## putative flotillin (A0A131Y4T1) in Ixodes ricinus

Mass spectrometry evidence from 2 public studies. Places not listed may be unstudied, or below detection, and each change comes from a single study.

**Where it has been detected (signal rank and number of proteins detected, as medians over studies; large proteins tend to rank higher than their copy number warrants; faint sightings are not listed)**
midgut  #500 of 930 (2 studies, 460 to 530)

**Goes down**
3 days of feeding vs unfed, in midgut of adult female Ixodes ricinus ticks: quantified only in Unfed (n=3)
5 days of feeding vs unfed, in midgut of adult female Ixodes ricinus ticks: quantified only in Unfed (n=3)